# FITM1, Fat storage-inducing transmembrane protein 1, Sus scrofa

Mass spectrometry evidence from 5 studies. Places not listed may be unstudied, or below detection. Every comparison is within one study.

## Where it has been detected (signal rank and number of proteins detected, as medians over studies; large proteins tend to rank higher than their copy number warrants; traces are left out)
heart — no. 850 of 2400 (1 study)
skeletal muscle (thigh) — no. 890 of 1700 (1 study)
triceps brachii muscle — no. 660 of 950 (1 study)
longissimus dorsi muscle — no. 1500 of 5100 (1 study)
skeletal muscle — no. 1100 of 2600 (2 studies, 1100 to 1200)
heart left ventricle — no. 1700 of 3500 (1 study)

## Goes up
6 months vs 0 months old, large-body Lijiang pigs [longissimus dorsi muscle of large-body Lijiang pigs]: 3.3-fold (n=3)
6 months vs 0 months old, small-body Lijiang pigs [longissimus dorsi muscle of small-body Lijiang pigs]: 2.8-fold (n=3)